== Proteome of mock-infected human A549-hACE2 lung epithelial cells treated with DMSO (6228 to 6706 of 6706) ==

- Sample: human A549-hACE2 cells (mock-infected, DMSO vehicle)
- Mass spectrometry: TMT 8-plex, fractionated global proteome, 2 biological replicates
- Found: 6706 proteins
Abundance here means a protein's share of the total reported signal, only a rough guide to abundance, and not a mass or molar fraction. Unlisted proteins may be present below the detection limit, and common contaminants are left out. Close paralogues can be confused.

gene_name	protein_name	share (ppm)
AURKB	Aurora kinase B	7.7
PI4K2B	Phosphatidylinositol 4-kinase type 2-beta	7.7
PCSK9	Proprotein convertase subtilisin/kexin type 9	7.7
GTF3A	Transcription factor IIIA	7.7
CEBPD	CCAAT/enhancer-binding protein delta	7.7
ANG	Angiogenin	7.7
MYH1/MYH2	Myosin-1	7.7
FAM83G	Protein FAM83G	7.7
USP4	Ubiquitin carboxyl-terminal hydrolase 4	7.7
PIGG	GPI ethanolamine phosphate transferase 2, catalytic subunit	7.6
CAMKK2	Calcium/calmodulin-dependent protein kinase kinase 2	7.6
MACROD1	ADP-ribose glycohydrolase MACROD1	7.6
ARHGEF40	Rho guanine nucleotide exchange factor 40	7.6
DOP1B	Protein DOP1B	7.5
MAPK7	Mitogen-activated protein kinase 7	7.5
GPALPP1	GPALPP motifs-containing protein 1	7.5
G6PC3	Glucose-6-phosphatase 3	7.5
CAMKMT	Calmodulin-lysine N-methyltransferase	7.5
BHLHE40	Class E basic helix-loop-helix protein 40	7.5
MSRB2	Methionine-R-sulfoxide reductase B2, mitochondrial	7.5
INSR	Insulin receptor	7.5
ADCY6	Adenylate cyclase type 6	7.5
SUPT3H	Transcription initiation protein SPT3 homolog	7.5
FAM89A	Protein FAM89A	7.5
DUSP11	RNA/RNP complex-1-interacting phosphatase	7.4
TAPT1	Transmembrane anterior posterior transformation protein 1 homolog	7.4
ELAC1	Zinc phosphodiesterase ELAC protein 1	7.4
PNKD	Probable thioesterase PNKD	7.4
CPTP	Ceramide-1-phosphate transfer protein	7.4
SAMD1	Sterile alpha motif domain-containing protein 1	7.4
RPAP1	RNA polymerase II-associated protein 1	7.4
MVB12A	Multivesicular body subunit 12A	7.4
DOCK10	Dedicator of cytokinesis protein 10	7.4
MTARC1	Mitochondrial amidoxime-reducing component 1	7.4
EID2	EP300-interacting inhibitor of differentiation 2	7.4
CHST14	Carbohydrate sulfotransferase 14	7.4
UBALD1	UBA-like domain-containing protein 1	7.3
SLC9A1	Sodium/hydrogen exchanger 1	7.3
SP2	Transcription factor Sp2	7.2
COL4A2	Collagen alpha-2(IV) chain	7.2
DUS1L	tRNA-dihydrouridine(16/17) synthase [NAD(P)(+)]-like	7.2
DGCR8	Microprocessor complex subunit DGCR8	7.2
PRKAR2B	cAMP-dependent protein kinase type II-beta regulatory subunit	7.2
RHBDD3	Rhomboid domain-containing protein 3	7.2
FBXW8	F-box/WD repeat-containing protein 8	7.2
PAN3	PAN2-PAN3 deadenylation complex subunit PAN3	7.2
SLBP	Histone RNA hairpin-binding protein	7.2
CIZ1	Cip1-interacting zinc finger protein	7.2
TTC8	Tetratricopeptide repeat protein 8	7.2
SMDT1	Essential MCU regulator, mitochondrial	7.1
SLC16A4	Monocarboxylate transporter 5	7.1
ISG20L2	Interferon-stimulated 20 kDa exonuclease-like 2	7.1
ZNF593	Zinc finger protein 593	7.1
ERRFI1	ERBB receptor feedback inhibitor 1	7.1
RREB1	Ras-responsive element-binding protein 1	7
DAB2IP	Disabled homolog 2-interacting protein	7
SFR1	Swi5-dependent recombination DNA repair protein 1 homolog	7
FOXJ3	Forkhead box protein J3	7
HEMK2	Methyltransferase HEMK2	7
GTPBP6	Putative GTP-binding protein 6	7
PLPP3	Phospholipid phosphatase 3	7
MTRR	Methionine synthase reductase	7
SRSF8	Serine/arginine-rich splicing factor 8	7
SYT13	Synaptotagmin-13	7
DGLUCY	D-glutamate cyclase, mitochondrial	7
ZNF24	Zinc finger protein 24	7
ZNF768	Zinc finger protein 768	7
UGCG	Ceramide glucosyltransferase	6.9
AZI2	5-azacytidine-induced protein 2	6.9
TLCD1	TLC domain-containing protein 1	6.9
CDC42EP1	Cdc42 effector protein 1	6.9
MALSU1	Mitochondrial assembly of ribosomal large subunit protein 1	6.9
MEX3B/MEX3C/MEX3D	RNA-binding protein MEX3B	6.9
TARS3	Threonine--tRNA ligase 2, cytoplasmic	6.9
SNX11	Sorting nexin-11	6.9
LARP6	La-related protein 6	6.9
PABIR1	PPP2R1A-PPP2R2A-interacting phosphatase regulator 1	6.9
STX16	Syntaxin-16	6.9
MEST	Mesoderm-specific transcript homolog protein	6.9
MMS22L	Protein MMS22-like	6.8
COP1	E3 ubiquitin-protein ligase COP1	6.8
WDR7	WD repeat-containing protein 7	6.8
FAM32A	Protein FAM32A	6.8
MED13/MED13L	Mediator of RNA polymerase II transcription subunit 13	6.8
HSBP1	Heat shock factor-binding protein 1	6.7
HIGD1A	HIG1 domain family member 1A, mitochondrial	6.7
ZGPAT	Zinc finger CCCH-type with G patch domain-containing protein	6.7
CYSTM1	Cysteine-rich and transmembrane domain-containing protein 1	6.7
CHPT1	Cholinephosphotransferase 1	6.7
HJURP	Holliday junction recognition protein	6.7
RFX1	MHC class II regulatory factor RFX1	6.7
ALKBH7	Alpha-ketoglutarate-dependent dioxygenase alkB homolog 7, mitochondrial	6.7
CEP112	Centrosomal protein of 112 kDa	6.7
TUSC1	Tumor suppressor candidate gene 1 protein	6.7
CCNDBP1	Cyclin-D1-binding protein 1	6.6
BRMS1	Breast cancer metastasis-suppressor 1	6.6
FGFBP1	Fibroblast growth factor-binding protein 1	6.6
STK38L	Serine/threonine-protein kinase 38-like	6.6
PARS2	Probable proline--tRNA ligase, mitochondrial	6.6
WDR59	GATOR2 complex protein WDR59	6.6
MOB4	MOB-like protein phocein	6.6
ELP6	Elongator complex protein 6	6.5
GPT2	Alanine aminotransferase 2	6.5
PRR3	Proline-rich protein 3	6.5
TAF5L	TAF5-like RNA polymerase II p300/CBP-associated factor-associated factor 65 kDa subunit 5L	6.5
RNF170	E3 ubiquitin-protein ligase RNF170	6.5
TOMM7	Mitochondrial import receptor subunit TOM7 homolog	6.5
DYNC2LI1	Cytoplasmic dynein 2 light intermediate chain 1	6.5
PCLO	Protein piccolo	6.5
IFT56	Intraflagellar transport protein 56	6.5
EGFL7	Epidermal growth factor-like protein 7	6.5
LPIN3	Phosphatidate phosphatase LPIN3	6.5
BIRC5	Baculoviral IAP repeat-containing protein 5	6.5
MAU2	MAU2 chromatid cohesion factor homolog	6.5
DCP1B	mRNA-decapping enzyme 1B	6.4
SLC25A46	Mitochondrial outer membrane protein SLC25A46	6.4
GLMP	Glycosylated lysosomal membrane protein	6.4
GSE1	Genetic suppressor element 1	6.4
UNC5D	Netrin receptor UNC5D	6.4
SOX9	Transcription factor SOX-9	6.4
MDP1	Magnesium-dependent phosphatase 1	6.4
TANGO6	Transport and Golgi organization protein 6 homolog	6.4
CYTH3	Cytohesin-3	6.4
PIK3CA	Phosphatidylinositol 4,5-bisphosphate 3-kinase catalytic subunit alpha isoform	6.3
MFAP3/MFAP3L	Microfibril-associated glycoprotein 3	6.3
CAMSAP3	Calmodulin-regulated spectrin-associated protein 3	6.3
DGAT1	Diacylglycerol O-acyltransferase 1	6.3
FHIP2B	FHF complex subunit HOOK-interacting protein 2B	6.3
BBS4	BBSome complex member BBS4	6.3
ZNF644	Zinc finger protein 644	6.3
BORCS8	BLOC-1-related complex subunit 8	6.3
LDLRAP1	Low density lipoprotein receptor adapter protein 1	6.3
LOXL2	Lysyl oxidase homolog 2	6.3
ACTBL2	Beta-actin-like protein 2	6.2
AP4S1	AP-4 complex subunit sigma-1	6.2
ATP11A	Phospholipid-transporting ATPase IH	6.2
HSPB8	Heat shock protein beta-8	6.2
SMIM19	Small integral membrane protein 19	6.2
WNT7B	Protein Wnt-7b	6.2
TSC22D4	TSC22 domain family protein 4	6.2
PABIR2	PABIR family member 2	6.2
POLR3H	DNA-directed RNA polymerase III subunit RPC8	6.2
TMEM256	Transmembrane protein 256	6.2
ATP8B1/ATP8B4	Phospholipid-transporting ATPase IC	6.1
CLUAP1	Clusterin-associated protein 1	6.1
NUFIP1	FMR1-interacting protein NUFIP1	6.1
PLD2	Phospholipase D2	6.1
ZNF446	Zinc finger protein 446	6.1
EVI5/EVI5L	Ecotropic viral integration site 5 protein homolog	6.1
GPRASP2	G-protein coupled receptor-associated sorting protein 2	6
CRTC3	CREB-regulated transcription coactivator 3	6
ATXN1L	Ataxin-1-like	6
ACTR6	Actin-related protein 6	6
TBC1D7	TBC1 domain family member 7	6
ARMC9	LisH domain-containing protein ARMC9	6
FOXC1/FOXS1/FOXC2	Forkhead box protein C1	6
FAM193A	Protein FAM193A	6
IGF2BP2	Insulin-like growth factor 2 mRNA-binding protein 2	6
CCN2	CCN family member 2	6
ADIPOR1	Adiponectin receptor protein 1	6
RC3H1	Roquin-1	5.9
SCAPER	S phase cyclin A-associated protein in the endoplasmic reticulum	5.9
STARD3	StAR-related lipid transfer protein 3	5.9
ATP9A	Probable phospholipid-transporting ATPase IIA	5.9
POM121C	Nuclear envelope pore membrane protein POM 121C	5.9
RBMX2	RNA-binding motif protein, X-linked 2	5.9
ANXA10	Annexin A10	5.9
KIAA0753	Protein moonraker	5.8
TMEM94	Transmembrane protein 94	5.8
IMMP2L	Mitochondrial inner membrane protease subunit 2	5.8
RAB3IP	Rab-3A-interacting protein	5.8
MAPDA	N6-Methyl-AMP deaminase	5.8
PIGN	GPI ethanolamine phosphate transferase 1	5.8
PDK2/PDK1	[Pyruvate dehydrogenase (acetyl-transferring)] kinase isozyme 2, mitochondrial	5.8
IFRD2	Interferon-related developmental regulator 2	5.8
TBPL1	TATA box-binding protein-like 1	5.8
CENPQ	Centromere protein Q	5.7
EOGT	EGF domain-specific O-linked N-acetylglucosamine transferase	5.7
KBTBD2	Kelch repeat and BTB domain-containing protein 2	5.7
POLR3K	DNA-directed RNA polymerase III subunit RPC10	5.7
FOXA2	Hepatocyte nuclear factor 3-beta	5.7
AP5Z1	AP-5 complex subunit zeta-1	5.7
FLYWCH1	FLYWCH-type zinc finger-containing protein 1	5.7
TM2D1	TM2 domain-containing protein 1	5.7
RMND1	Required for meiotic nuclear division protein 1 homolog	5.7
MAP2K7	Dual specificity mitogen-activated protein kinase kinase 7	5.6
DGKD	Diacylglycerol kinase delta	5.6
CINP	Cyclin-dependent kinase 2-interacting protein	5.6
PARP12	Protein mono-ADP-ribosyltransferase PARP12	5.6
SH3RF1/SH3RF3	E3 ubiquitin-protein ligase SH3RF1	5.6
PTEN	Phosphatidylinositol 3,4,5-trisphosphate 3-phosphatase and dual-specificity protein phosphatase PTEN	5.6
C1orf174	UPF0688 protein C1orf174	5.6
MAGI1	Membrane-associated guanylate kinase, WW and PDZ domain-containing protein 1	5.6
FHL3	Four and a half LIM domains protein 3	5.6
TMCO3	Transmembrane and coiled-coil domain-containing protein 3	5.6
B4GALNT1	Beta-1,4 N-acetylgalactosaminyltransferase 1	5.5
WWOX	WW domain-containing oxidoreductase	5.5
PAN2	PAN2-PAN3 deadenylation complex catalytic subunit PAN2	5.5
DTNB/DTNA	Dystrobrevin beta	5.5
BNIP3	BCL2/adenovirus E1B 19 kDa protein-interacting protein 3	5.5
PEX6	Peroxisomal ATPase PEX6	5.5
MPV17	Mitochondrial inner membrane protein Mpv17	5.5
EIF2AK1	Eukaryotic translation initiation factor 2-alpha kinase 1	5.5
MPHOSPH6	M-phase phosphoprotein 6	5.4
ZFP36L2	mRNA decay activator protein ZFP36L2	5.4
KIF20B	Kinesin-like protein KIF20B	5.4
MCRIP2	MAPK regulated corepressor interacting protein 2	5.4
ZMIZ2	Zinc finger MIZ domain-containing protein 2	5.4
NTHL1	Endonuclease III-like protein 1	5.4
HLA-DMB	HLA class II histocompatibility antigen, DM beta chain	5.4
LYRM2	LYR motif-containing protein 2	5.4
SIRT6	NAD-dependent protein deacylase sirtuin-6	5.3
MED25	Mediator of RNA polymerase II transcription subunit 25	5.3
ATF1	Cyclic AMP-dependent transcription factor ATF-1	5.3
FAM76A	Protein FAM76A	5.3
POLD4	DNA polymerase delta subunit 4	5.3
FIZ1	Flt3-interacting zinc finger protein 1	5.3
UVSSA	UV-stimulated scaffold protein A	5.2
MND1	Meiotic nuclear division protein 1 homolog	5.2
DPH2	2-(3-amino-3-carboxypropyl)histidine synthase subunit 2	5.2
BCL2L12	Bcl-2-like protein 12	5.2
TMEM132A	Transmembrane protein 132A	5.2
SH2B1	SH2B adapter protein 1	5.2
SP4	Transcription factor Sp4	5.2
BAP1	Ubiquitin carboxyl-terminal hydrolase BAP1	5.2
TANC1	Protein TANC1	5.2
ENTPD5	Nucleoside diphosphate phosphatase ENTPD5	5.2
CEP76	Centrosomal protein of 76 kDa	5.2
BRI3	Membrane protein BRI3	5.2
TASOR2	Protein TASOR 2	5.2
VGLL4	Transcription cofactor vestigial-like protein 4	5.1
ATG14	Beclin 1-associated autophagy-related key regulator	5.1
FDX2	Ferredoxin-2, mitochondrial	5.1
PAQR4	Progestin and adipoQ receptor family member 4	5.1
MKRN1/MKRN4P	E3 ubiquitin-protein ligase makorin-1	5.1
SNX13	Sorting nexin-13	5.1
P4HTM	Transmembrane prolyl 4-hydroxylase	5.1
TMEM38B	Trimeric intracellular cation channel type B	5.1
PNMA2	Paraneoplastic antigen Ma2	5.1
AP5M1	AP-5 complex subunit mu-1	5.1
SLC35C1	GDP-fucose transporter 1	5
TMEM161A	Transmembrane protein 161A	5
CDK2AP1/CDK2AP2	Cyclin-dependent kinase 2-associated protein 1	5
MAP2K5	Dual specificity mitogen-activated protein kinase kinase 5	5
TGFB1	Transforming growth factor beta-1 proprotein	5
FAM219A	Protein FAM219A	5
LRP12	Low-density lipoprotein receptor-related protein 12	4.9
ASF1B	Histone chaperone ASF1B	4.9
ZNF865	Zinc finger protein 865	4.9
PUS3	tRNA pseudouridine(38/39) synthase	4.9
IL13RA1	Interleukin-13 receptor subunit alpha-1	4.9
TEX30	Testis-expressed protein 30	4.8
INO80E	INO80 complex subunit E	4.8
GLIPR1	Glioma pathogenesis-related protein 1	4.8
EEF1AKMT1	EEF1A lysine methyltransferase 1	4.8
RLF	Zinc finger protein Rlf	4.8
ARHGAP27	Rho GTPase-activating protein 27	4.8
Q8IWY7	Keratin, type II cytoskeletal 8	4.8
SPICE1	Spindle and centriole-associated protein 1	4.8
SELENOO	Protein adenylyltransferase SelO, mitochondrial	4.8
ZNHIT3	Zinc finger HIT domain-containing protein 3	4.8
WDR35	WD repeat-containing protein 35	4.8
TRIM68	E3 ubiquitin-protein ligase TRIM68	4.8
GFOD2	Glucose-fructose oxidoreductase domain-containing protein 2	4.8
TAF12	Transcription initiation factor TFIID subunit 12	4.8
SELENOI	Ethanolaminephosphotransferase 1	4.8
NAA80	N-alpha-acetyltransferase 80	4.7
INPP5F	Phosphatidylinositide phosphatase SAC2	4.7
BCR	Breakpoint cluster region protein	4.7
ELF2	ETS-related transcription factor Elf-2	4.7
PTAR1	Protein prenyltransferase alpha subunit repeat-containing protein 1	4.7
CENPT	Centromere protein T	4.7
XIRP1	Xin actin-binding repeat-containing protein 1	4.7
PIAS4	E3 SUMO-protein ligase PIAS4	4.7
RFX5	DNA-binding protein RFX5	4.7
ZNF316	Zinc finger protein 316	4.7
USP6NL	USP6 N-terminal-like protein	4.7
BUB1	Mitotic checkpoint serine/threonine-protein kinase BUB1	4.7
EPG5	Ectopic P granules protein 5 homolog	4.7
CCNT2	Cyclin-T2	4.7
JOSD2	Josephin-2	4.6
INPP5B	Type II inositol 1,4,5-trisphosphate 5-phosphatase	4.6
CUEDC1	CUE domain-containing protein 1	4.6
SOCS6	Suppressor of cytokine signaling 6	4.6
RBL2	Retinoblastoma-like protein 2	4.6
TMEM160	Transmembrane protein 160	4.6
RPAP2	Putative RNA polymerase II subunit B1 CTD phosphatase RPAP2	4.6
RASSF8	Ras association domain-containing protein 8	4.6
DOLPP1	Dolichyldiphosphatase 1	4.5
SLC39A1	Zinc transporter ZIP1	4.5
RNPC3	RNA-binding region-containing protein 3	4.5
EDARADD	Ectodysplasin-A receptor-associated adapter protein	4.5
P3H4	Endoplasmic reticulum protein SC65	4.5
RANGRF	Ran guanine nucleotide release factor	4.5
POU2F1/POU2F3	POU domain, class 2, transcription factor 1	4.5
GYG2	Glycogenin-2	4.5
PEX3	Peroxisomal biogenesis factor 3	4.4
RMI1	RecQ-mediated genome instability protein 1	4.4
RNF169	E3 ubiquitin-protein ligase RNF169	4.4
SLC38A9	Neutral amino acid transporter 9	4.4
FBXO4	F-box only protein 4	4.4
PCED1B	PC-esterase domain-containing protein 1B	4.4
NRGN	Neurogranin	4.3
TNIP2	TNFAIP3-interacting protein 2	4.3
SLC16A2	Monocarboxylate transporter 8	4.3
TIMP2	Metalloproteinase inhibitor 2	4.3
BAG4	BAG family molecular chaperone regulator 4	4.3
NAXD	ATP-dependent (S)-NAD(P)H-hydrate dehydratase	4.3
USP9Y	Ubiquitin carboxyl-terminal hydrolase 9Y	4.3
TLCD4	TLC domain-containing protein 4	4.3
SYCE1	Synaptonemal complex central element protein 1	4.3
NDFIP2	NEDD4 family-interacting protein 2	4.2
ING5	Inhibitor of growth protein 5	4.2
RMI2	RecQ-mediated genome instability protein 2	4.1
MLLT10/MLLT6	Protein AF-10	4.1
R3HDM2	R3H domain-containing protein 2	4.1
ZBTB10	Zinc finger and BTB domain-containing protein 10	4.1
USP28	Ubiquitin carboxyl-terminal hydrolase 28	4.1
CNST	Consortin	4.1
GPR39	G-protein coupled receptor 39	4
TMEM185B/TMEM185A	Transmembrane protein 185B	4
SLC30A6	Zinc transporter 6	4
CUL9	Cullin-9	4
STEAP2	Metalloreductase STEAP2	4
PSEN2	Presenilin-2	4
TADA1	Transcriptional adapter 1	4
POT1	Protection of telomeres protein 1	3.9
RPP21	Ribonuclease P protein subunit p21	3.9
TONSL	Tonsoku-like protein	3.9
GRB14	Growth factor receptor-bound protein 14	3.9
NUDT12	NAD-capped RNA hydrolase NUDT12	3.9
SNRNP27	U4/U6.U5 small nuclear ribonucleoprotein 27 kDa protein	3.9
EPHA5	Ephrin type-A receptor 5	3.9
FAM219B	Protein FAM219B	3.9
MON1A	Vacuolar fusion protein MON1 homolog A	3.9
KLF5	Krueppel-like factor 5	3.8
EIF2AK4	eIF-2-alpha kinase GCN2	3.8
EIF2AK3	Eukaryotic translation initiation factor 2-alpha kinase 3	3.8
SNX30	Sorting nexin-30	3.8
USB1	U6 snRNA phosphodiesterase 1	3.8
SPINDOC	Spindlin interactor and repressor of chromatin-binding protein	3.7
SLC25A26	Mitochondrial S-adenosylmethionine carrier protein	3.7
TMEM62	Transmembrane protein 62	3.7
LBH	Protein LBH	3.7
KXD1	KxDL motif-containing protein 1	3.7
UQCC3	Ubiquinol-cytochrome-c reductase complex assembly factor 3	3.7
FANCG	Fanconi anemia group G protein	3.6
GORAB	RAB6-interacting golgin	3.6
SLC25A35	Solute carrier family 25 member 35	3.6
PTOV1	Prostate tumor-overexpressed gene 1 protein	3.6
PRKX	cAMP-dependent protein kinase catalytic subunit PRKX	3.6
CDC20	Cell division cycle protein 20 homolog	3.6
EMC6	ER membrane protein complex subunit 6	3.6
DCAKD	Dephospho-CoA kinase domain-containing protein	3.6
ZWINT	Outer kinetochore KNL1 complex subunit ZWINT	3.6
TM4SF4	Transmembrane 4 L6 family member 4	3.6
POMGNT1	Protein O-linked-mannose beta-1,2-N-acetylglucosaminyltransferase 1	3.6
CNOT8	CCR4-NOT transcription complex subunit 8	3.6
KLHL9/KLHL13	Kelch-like protein 9	3.6
MAFG	Transcription factor MafG	3.6
MBTPS1	Membrane-bound transcription factor site-1 protease	3.5
RBM20	RNA-binding protein 20	3.5
STX1A	Syntaxin-1A	3.5
GPRIN2	G protein-regulated inducer of neurite outgrowth 2	3.5
ZFP64	Zinc finger protein 64	3.5
ATXN7	Ataxin-7	3.5
ANK3	Ankyrin-3	3.5
LMTK2	Serine/threonine-protein kinase LMTK2	3.5
RFLNB	Refilin-B	3.5
DROSHA	Ribonuclease 3	3.5
C2orf68	UPF0561 protein C2orf68	3.5
AMN1	Protein AMN1 homolog	3.5
CEP20	Centrosomal protein 20	3.5
GAS2L1	GAS2-like protein 1	3.4
SLC7A7	Y+L amino acid transporter 1	3.4
ADGRG2	Adhesion G-protein coupled receptor G2	3.4
ETV6	Transcription factor ETV6	3.4
GALNT11	Polypeptide N-acetylgalactosaminyltransferase 11	3.4
LZTS2	Leucine zipper putative tumor suppressor 2	3.4
ANKRD11	Ankyrin repeat domain-containing protein 11	3.4
TMEM248	Transmembrane protein 248	3.3
PRDM2	PR domain zinc finger protein 2	3.3
IRF2	Interferon regulatory factor 2	3.3
LMF1	Lipase maturation factor 1	3.3
KAT5	Histone acetyltransferase KAT5	3.3
SLC46A1	Proton-coupled folate transporter	3.3
TDRP	Testis development-related protein	3.2
FAM83D	Protein FAM83D	3.2
FBXO45	F-box/SPRY domain-containing protein 1	3.2
SEPSECS	O-phosphoseryl-tRNA(Sec) selenium transferase	3.2
CWC25	Pre-mRNA-splicing factor CWC25 homolog	3.1
RNF115	E3 ubiquitin-protein ligase RNF115	3.1
ZBTB7B	Zinc finger and BTB domain-containing protein 7B	3.1
ETAA1	Ewing's tumor-associated antigen 1	3.1
UMAD1	UBAP1-MVB12-associated (UMA)-domain containing protein 1	3.1
KLHDC2	Kelch domain-containing protein 2	3
CCDC92	Coiled-coil domain-containing protein 92	3
RFFL	E3 ubiquitin-protein ligase rififylin	3
FHIT	Bis(5'-adenosyl)-triphosphatase	3
KIAA1671	Uncharacterized protein KIAA1671	3
TERF1	Telomeric repeat-binding factor 1	3
C15orf61	Uncharacterized protein C15orf61	2.9
PTRH1	Peptidyl-tRNA hydrolase	2.9
HPDL	4-hydroxyphenylpyruvate dioxygenase-like protein	2.9
PPP2R3B	Serine/threonine-protein phosphatase 2A regulatory subunit B'' subunit beta	2.9
SLC31A1	High affinity copper uptake protein 1	2.9
PIP5K1A	Phosphatidylinositol 4-phosphate 5-kinase type-1 alpha	2.9
R3HCC1L	Coiled-coil domain-containing protein R3HCC1L	2.8
BLOC1S6	Biogenesis of lysosome-related organelles complex 1 subunit 6	2.8
CCNY	Cyclin-Y	2.7
REEP6	Receptor expression-enhancing protein 6	2.7
FHIP1B	FHF complex subunit HOOK-interacting protein 1B	2.7
RGP1	RAB6A-GEF complex partner protein 2	2.6
PKMYT1	Membrane-associated tyrosine- and threonine-specific cdc2-inhibitory kinase	2.6
STIM2	Stromal interaction molecule 2	2.6
ZHX2	Zinc fingers and homeoboxes protein 2	2.6
HIRA	Protein HIRA	2.6
SIN3B	Paired amphipathic helix protein Sin3b	2.5
SH3TC1	SH3 domain and tetratricopeptide repeat-containing protein 1	2.5
CPEB2	Cytoplasmic polyadenylation element-binding protein 2	2.5
ZNF771	Zinc finger protein 771	2.5
PHACTR2	Phosphatase and actin regulator 2	2.4
KLHL7	Kelch-like protein 7	2.4
NBDY	Negative regulator of P-body association	2.4
QPCTL	Glutaminyl-peptide cyclotransferase-like protein	2.4
PIEZO1	Piezo-type mechanosensitive ion channel component 1	2.4
TGS1	Trimethylguanosine synthase	2.3
ATRAID	All-trans retinoic acid-induced differentiation factor	2.3
RUSC1	AP-4 complex accessory subunit RUSC1	2.2
TTF1	Transcription termination factor 1	2.2
EXTL2	Exostosin-like 2	2.2
LIN9	Protein lin-9 homolog	2.2
MTFMT	Methionyl-tRNA formyltransferase, mitochondrial	2.2
CHPF2	Chondroitin sulfate glucuronyltransferase	2.2
ERVK3-1	Endogenous retrovirus group K3 member 1	2.1
SEC61A2	Protein transport protein Sec61 subunit alpha isoform 2	2.1
ALS2	Alsin	2.1
GREM2/GREM1	Gremlin-2	2.1
CCDC28A	Coiled-coil domain-containing protein 28A	2.1
IFT88	Intraflagellar transport protein 88 homolog	2.1
MINK1/TNIK	Misshapen-like kinase 1	2.1
PDCL	Phosducin-like protein	2
PDSS1	All trans-polyprenyl-diphosphate synthase PDSS1	2
NFKBIE	NF-kappa-B inhibitor epsilon	2
ABITRAM	Protein Abitram	2
KPTN	KICSTOR complex protein kaptin	2
MAST2/MAST4	Microtubule-associated serine/threonine-protein kinase 2	2
NR1H2	Oxysterols receptor LXR-beta	2
DGKZ	Diacylglycerol kinase zeta	1.9
LCMT2	tRNA wybutosine-synthesizing protein 4	1.9
TRPM7	Transient receptor potential cation channel subfamily M member 7	1.9
SCHIP1/IQCJ-SCHIP1	Schwannomin-interacting protein 1	1.8
MYPOP	Myb-related transcription factor, partner of profilin	1.8
LENG9	Leukocyte receptor cluster member 9	1.7
ZBTB1	Zinc finger and BTB domain-containing protein 1	1.6
ZDHHC6	Palmitoyltransferase ZDHHC6	1.6
SRD5A3	Polyprenal reductase	1.6
BRPF1	Peregrin	1.5
WDCP	WD repeat and coiled-coil-containing protein	1.5
OGFOD3	2-oxoglutarate and iron-dependent oxygenase domain-containing protein 3	1.5
MAP7D2	MAP7 domain-containing protein 2	1.4
DCP2	m7GpppN-mRNA hydrolase	1.4
RNF135	E3 ubiquitin-protein ligase RNF135	1.4
PDE4B	3',5'-cyclic-AMP phosphodiesterase 4B	1.4
THBD	Thrombomodulin	1.2
LARP1B	La-related protein 1B	1.2
TECPR1	Tectonin beta-propeller repeat-containing protein 1	1.1
ANKRD40	Ankyrin repeat domain-containing protein 40	0.9
PRXL2B	Prostamide/prostaglandin F synthase	0.86
FRK	Tyrosine-protein kinase FRK	0.78
ABCD4	Lysosomal cobalamin transporter ABCD4	0.7
SOWAHC	Ankyrin repeat domain-containing protein SOWAHC	0.63
CDCP1	CUB domain-containing protein 1	0.59
SYTL4	Synaptotagmin-like protein 4	0.59
VPS8	Vacuolar protein sorting-associated protein 8 homolog	0.48
CDAN1	Codanin-1	0.38
AEBP2	Zinc finger protein AEBP2	0.28
GPATCH2	G patch domain-containing protein 2	0.24
EIF4EBP1	Eukaryotic translation initiation factor 4E-binding protein 1	0.11